YNR034W-A, Uncharacterized protein YNR034W-A in Saccharomyces cerevisiae [Q3E841]

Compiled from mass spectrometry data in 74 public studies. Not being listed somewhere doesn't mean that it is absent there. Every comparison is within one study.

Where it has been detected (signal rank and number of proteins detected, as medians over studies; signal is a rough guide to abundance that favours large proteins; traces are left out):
* colonies | rank 43 of 2500 (1 study)
* yeast bread (Triticum aestivum with Saccharomyces cerevisiae) | rank 290 of 1400 (1 study)
* cultured cells | rank 590 of 3000 (61 studies, middle half 290 to 1100)
* meiotic cells | rank 660 of 2600 (1 study)

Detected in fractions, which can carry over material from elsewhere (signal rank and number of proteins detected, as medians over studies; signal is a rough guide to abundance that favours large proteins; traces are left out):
* cultured cells, mitochondria | rank 340 of 3300 (2 studies, 220 to 460)
* cultured cells, vacuoles | rank 310 of 2000 (1 study)
* cultured cells, soluble fraction | rank 710 of 2700 (1 study)

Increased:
* wild-type Saccharomyces cerevisiae cells grown in SCD medium; tunicamycin (4 h) vs untreated: quantified only in WT tunicamycin 4 h (n=4)
* soluble fraction of Saccharomyces cerevisiae cultures; 37 °C for 30 min vs 25 °C: 6.3-fold (n=6)
* soluble fraction of Saccharomyces cerevisiae cultures; 42 °C for 30 min vs 25 °C: 7.5-fold (n=6)
* soluble fraction of Saccharomyces cerevisiae cultures; 37 °C for 30 min then recovery at 25 °C vs 25 °C: 19-fold (n=3)
* soluble fraction of Saccharomyces cerevisiae cultures; 42 °C for 30 min then recovery at 25 °C vs 25 °C: 29-fold (n=3)
* BY4741 yeast cells; NatB catalytic subunit (naa20) knockout vs wild type, both in synthetic complete medium at 30 °C: 5-fold (n=4)
* BY4741 yeast cells; NatA knockout vs wild type, both grown on glycerol: 3.9-fold (n=3)
* Saccharomyces cerevisiae cells in culture, treated with bortezomib; heat stress 37 °C for 30 min vs 25 °C, both with bortezomib: 5.7-fold (n=3)
* Saccharomyces cerevisiae cells grown in synthetic complete glucose medium; ups1Δ vs wild type: 2.8-fold (n=4)
* Saccharomyces cerevisiae cells; 37 °C for 60 min vs 25 °C, wild type: 14-fold (n=2)
* Saccharomyces cerevisiae cells; 42 °C for 60 min vs 25 °C, wild type: 21-fold (n=3)
* Saccharomyces cerevisiae BY4741 yeast cells; spe1 deletion vs wild type, both under 6 h nitrogen starvation: 1.9-fold (n=4)
* Saccharomyces cerevisiae BY4741 rrp6 deletion cells vs Saccharomyces cerevisiae BY4741 wild-type cells; rrp6 deletion vs wild type, both naive: 1.7-fold (n=4)
* Saccharomyces cerevisiae BY4741 cells; 2 h glycerol at 37°C vs glucose, wild type: 4.8-fold (n=4)
* clarified lysate of Saccharomyces cerevisiae BY4742 cells from log-phase culture; desiccated and rehydrated soluble fraction vs total lysate: 2-fold (n=3)
* Saccharomyces cerevisiae cells; ethanol vs glucose as carbon source, wild type: 16-fold (n=4)
* whole-cell lysates of W303 yeast expressing V5-Pdr3; PSD1 overexpression import stress vs no stress: 1.8-fold (n=3)
* haploid Saccharomyces cerevisiae cells grown in SCD medium; prior heat shock vs no heat shock, 1 h glucose starvation: 8.2-fold (n=4)
* haploid Saccharomyces cerevisiae cells grown in SCD medium; prior heat shock vs no heat shock, 20 h glucose starvation: 2-fold (n=4)
* haploid Saccharomyces cerevisiae cells grown in SCD medium; prior heat shock vs no heat shock, 1 h glucose starvation with antimycin A: 9.1-fold (n=4)
* haploid Saccharomyces cerevisiae cells grown in SCD medium; prior heat shock vs no heat shock, 20 h glucose starvation with antimycin A: 9.7-fold (n=4)
* mitochondria isolated from Saccharomyces cerevisiae YPH499 cells; 37 °C vs 23 °C in wild type: 2.2-fold (n=4)

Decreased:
* Saccharomyces cerevisiae P1 strain colonies grown 4 days on GMA medium; psr1 psr2 double deletion vs wild type: 1.6-fold (n=3)
* Saccharomyces cerevisiae yeast cells in beer fermentation; 24 h vs start of fermentation: 12-fold (n=2)
* Saccharomyces cerevisiae bioethanol strain Ethanol Red grown in anaerobic glucose-limited chemostats; 12 °C vs 30 °C: 1.9-fold (n=3)
* whole-cell extract of alpha-factor G1-arrested Saccharomyces cerevisiae cells; Zeocin vs untreated, in arp8 deletion cells: 1.3-fold (n=3)
* diploid wine yeast Saccharomyces cerevisiae cultures grown in the glycerol evolution medium (glycerol, phenylalanine, threonine); glycerol-evolved clones vs parental strain, grown in the glycerol evolution medium: 2.3-fold (n=3)
* Saccharomyces cerevisiae cells; Hsf1 depletion with Msn2/Msn4 deletion vs wild type, at 37 °C for 60 min: quantified only in WT pellet 37C (n=3)
* Saccharomyces cerevisiae anchor-away strain cells; Hsf1 depletion with Msn2/Msn4 deletion vs control strain, at 25 °C: quantified only in Control 25C (n=3)
* Saccharomyces cerevisiae anchor-away strain cells; Hsf1 depletion with Msn2/Msn4 deletion vs control strain, at 37 °C for 30 min: quantified only in Control 37C (n=3)
* Saccharomyces cerevisiae anchor-away strain cells; Hsf1 depletion with Msn2/Msn4 deletion vs control strain, at 42 °C for 30 min: quantified only in Control 42C (n=3)
* Saccharomyces cerevisiae cells; 2 h recovery vs YPE growth, wild type: 2-fold (n=3)
* Saccharomyces cerevisiae whole-cell lysates from liquid culture; Cdc48 C115S mutant vs wild type, at 24 h of growth: 4.7-fold (n=4)
* Saccharomyces cerevisiae whole-cell lysates from liquid culture; Cdc48 C115S mutant vs wild type, at 48 h of growth: 3.1-fold (n=4)
* Saccharomyces cerevisiae W303-derived yeast cells; atg13 deletion vs wild type, both under nitrogen starvation: 1.8-fold (n=3)
* Saccharomyces cerevisiae W303-derived yeast cells; atg13 pho81 double deletion vs wild type, both under nitrogen starvation: 2.1-fold (n=3)
* haploid Saccharomyces cerevisiae cells grown in SCD medium; glucose starvation in SC medium for 1 h vs exponential growth in glucose medium: 2.7-fold (n=4)
* haploid Saccharomyces cerevisiae cells grown in SCD medium; antimycin A vs no antimycin A, 20 h glucose starvation: 6.8-fold (n=4)
* Saccharomyces cerevisiae cells; strain YSy764 vs wild-type BY4741, both in SC medium: 3-fold (n=3)

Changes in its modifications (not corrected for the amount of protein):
* S39 phosphorylation (Q3E841): Saccharomyces cerevisiae cells grown in SD medium; 8 days of starvation vs exponential growth, both untreated: quantified only in day 8 untreated (n=3)
* T97 phosphorylation (Q3E841): Saccharomyces cerevisiae cells grown in SD medium; 8 days of starvation vs exponential growth, both untreated: quantified only in day 8 untreated (n=3)